## Mus musculus Polycomb group RING finger protein 6 (Pcgf6) [Q99NA9]

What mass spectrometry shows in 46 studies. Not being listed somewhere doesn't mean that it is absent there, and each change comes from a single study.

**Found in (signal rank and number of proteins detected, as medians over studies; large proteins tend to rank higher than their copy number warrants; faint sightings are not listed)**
  T-cell blasts; #2000 of 4100 (1 study)
  embryonic stem cells; #2800 of 6100 (13 studies, middle half 2700 to 3200)
  retinal progenitor cells; #2900 of 4700 (1 study)
  gastruloids; #3100 of 5000 (1 study)
  lung adenocarcinoma cells; #3500 of 5500 (1 study)
  pluripotent stem cells; #4200 of 7000 (1 study)
  activated B cells; #4400 of 7800 (2 studies)
  kidney; #4000 of 6300 (2 studies, 3600 to 4500)
  posterior presomitic mesoderm; #4600 of 7800 (1 study)
  CGR8 cells; #4200 of 6000 (1 study)
  anterior presomitic mesoderm; #4800 of 7800 (1 study)
  somites; #4800 of 7800 (1 study)
  neural progenitor cells; #4300 of 6300 (1 study)
  CD8+ T cells; #4700 of 7100 (3 studies, 4000 to 4800)
  CD4+ T cells; #5100 of 7400 (2 studies, 4900 to 5400)
  blood progenitor cells; #5700 of 8300 (1 study)
  hepatoma cells; #6000 of 8600 (1 study)

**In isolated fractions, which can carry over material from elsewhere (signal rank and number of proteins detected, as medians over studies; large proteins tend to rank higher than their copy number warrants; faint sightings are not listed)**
  embryonic stem cells, nucleus; #1200 of 6700 (1 study)
  embryonic stem cells, chromatin; #1300 of 6100 (2 studies, 1200 to 1400)
  pluripotent stem cells, chromatin; #1500 of 5600 (1 study)

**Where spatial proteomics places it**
  nuclear chromatin; E14TG2a cells
  chromatin; E14TG2a cells

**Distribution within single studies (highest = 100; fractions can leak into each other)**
  kidney 100, heart 39
  fractions of neural stem cells: nucleus 100, whole 24, cytosol 14

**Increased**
  LPS + IL-4 stimulation vs naive — primary B cells from mouse lymph nodes, activated in culture — 6.3x (n=3)
  activated vs naive — primary B cells from mouse lymph nodes — 6.6x (n=3)
  LPS and IL-4 (24 h) vs naive — CD19+ B cells sorted from lymph nodes of adult C57BL/6 mice — 2.3x (n=3)
  anti-CD40 + IL-4 (40 h) vs naive — B cells purified from lymph nodes of adult C57BL/6 mice — 3.4x (n=3)
  anti-IgM + anti-CD40 (40 h) vs naive — B cells purified from lymph nodes of adult C57BL/6 mice — 2.9x (n=3)
  anti-IgM + anti-CD40 + IL-4 (40 h) vs naive — B cells purified from lymph nodes of adult C57BL/6 mice — 3.5x (n=3)
  anti-IgM + IL-4 (40 h) vs naive — B cells purified from lymph nodes of adult C57BL/6 mice — 3.9x (n=3)
  CD3/CD28 activation for 48 h vs non-stimulated, empty vector — primary CD4+ T cells from mice transduced with an empty vector — 1.7x (n=4)
  CD3/CD28 stimulation for 48 h vs not stimulated, Foxk1 knockout — CD8+ T cells from wild-type mice — 2.4x (n=4)
  Ndufs4 knockout vs non-targeting control — allograft tumors of mouse melanoma cells grown in C57BL/6 mice — 1.4x (n=4)
  early pachytene vs zygotene spermatocytes — sorted male germ cells from mouse testis — 3.7x (n=3)

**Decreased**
  Myc knockout vs control — splenic follicular B cells from mice, sorted and activated in culture with anti-IgM and IL-4 for 24 h — 2.7x (n=3)
  rapamycin vs no rapamycin, both with anti-IgM + anti-CD40 + IL-4 — primary B cells from mouse lymph nodes, activated in culture — 1.8x (n=3)
  midostaurin (100 nM, 24 h) vs untreated — subcellular fractions of mouse Ba/F3 cells expressing FLT3-ITD in the juxtamembrane domain — 1.9x (n=3)
  serum/LIF steady state vs 2iL ground state — mouse E14Tg2a embryonic stem cells — 1.7x (n=3)
  epiblast-like cells (48 h differentiation) vs naive embryonic stem cells, both wild type — epiblast-like cells differentiated for 48 h from mouse J1 embryonic stem cells vs naive mouse J1 embryonic stem cells cultured in 2i/LIF — 3.3x (n=3)
  Ctu1 knockout vs control, both with 50 nM rapamycin — mouse EPP2 pancreatic cancer cells with doxycycline-induced Cas9 — 2.4x (n=5)
  Elp3 knockout vs control, both with 50 nM rapamycin — mouse EPP2 pancreatic cancer cells with doxycycline-induced Cas9 — 1.9x (n=5)
  50 nM rapamycin (40 h) vs DMSO in Ctu1 knockout cells — mouse EPP2 pancreatic cancer cells with doxycycline-induced Cas9 — 1.8x (n=5)
  50 nM rapamycin (40 h) vs DMSO in Elp3 knockout cells — mouse EPP2 pancreatic cancer cells with doxycycline-induced Cas9 — 1.6x (n=5)
  96 h vs 0 h — mouse embryonic stem cell-derived gastruloids — 1.5x (n=3)
  120 h vs 0 h — mouse embryonic stem cell-derived gastruloids — 1.5x (n=3)
  round spermatids vs late diplotene spermatocytes — sorted male germ cells from mouse testis — 1.8x (n=3)
  low-pain neuromas vs uninjured intact nerves — sciatic nerve tissue of adult mice — 1.3x (n=6)
  high-pain neuromas vs uninjured intact nerves — sciatic nerve tissue of adult mice — 1.3x (n=6)

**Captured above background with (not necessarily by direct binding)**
  3xHA-E2F6 pull-down vs control pull-down — anti-HA pull-downs from nuclear extracts of mouse E14TG2a embryonic stem cells — 16x (n=5)
  flow-sorted mitotic chromosomes vs mitotic lysate pellet — mitotic lysate pellet of metaphase-arrested mouse E14Tg2a embryonic stem cells — 5.8x (n=3)
  Flag-SUZ12-L pull-down vs untagged Suz12 knockout — anti-FLAG pull-downs from nuclear extracts of mouse embryonic stem cells — quantified only in SUZ12-L rescue (n=3)

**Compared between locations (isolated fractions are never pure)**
  Lgr5-high cells vs Lgr5-low cells — Mus musculus — 2.1x lower (n=12)
  nucleus vs whole cell input — mouse neural stem cells — 4.2x higher (n=4)
  nucleus vs cytosol — mouse neural stem cells — 7.1x higher (n=4)
  TIS vs parental cell lysate — Mus musculus T-cell blasts — quantified only in CD4 T cells (n=3)

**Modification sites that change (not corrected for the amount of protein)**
  S118 phosphorylation (Q99NA9): JAK2 V617F vs wild-type JAK2, both untreated — mouse Ba/F3 pro-B cells expressing JAK2 — quantified only in V617F untreated (n=4)
  S118 phosphorylation (Q99NA9): EPO vs untreated, wild-type JAK2 — mouse Ba/F3 pro-B cells expressing JAK2 — quantified only in WT EPO (n=4)